# Arabidopsis thaliana Translation initiation factor eIF2B subunit alpha (At1g72340)

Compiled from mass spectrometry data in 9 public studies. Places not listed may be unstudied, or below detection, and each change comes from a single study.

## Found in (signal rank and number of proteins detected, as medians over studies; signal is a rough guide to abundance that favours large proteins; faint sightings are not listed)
* seed; #3600 of 7800 (1 study)
* seedling; #3800 of 6300 (3 studies, 3400 to 4700)
* root; #4300 of 7100 (2 studies, 3600 to 5000)

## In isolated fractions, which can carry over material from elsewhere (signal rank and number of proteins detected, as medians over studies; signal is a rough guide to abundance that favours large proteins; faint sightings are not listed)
* seed, monosomes; #1500 of 5900 (1 study)
* seed, polysomes; #1700 of 6400 (1 study)

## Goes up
* 150 mM NaCl for 2 days vs untreated, in Col-0, in seedlings of Arabidopsis thaliana Col-0: 2.1-fold (n=3)

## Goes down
* nitrogen starvation vs control with nitrogen, in Arabidopsis thaliana Col-0 plants: 4.1-fold (n=4)
* nitrogen starvation vs control with nitrogen, in atg5 knockout, in Arabidopsis thaliana plants: 3.7-fold (n=4)
* nitrogen starvation vs control with nitrogen, in atg7 knockout, in Arabidopsis thaliana plants: 3.6-fold (n=4)
* nitrogen starvation vs control with nitrogen, in atg8 nine-gene mutant, in Arabidopsis thaliana plants: 3.2-fold (n=4)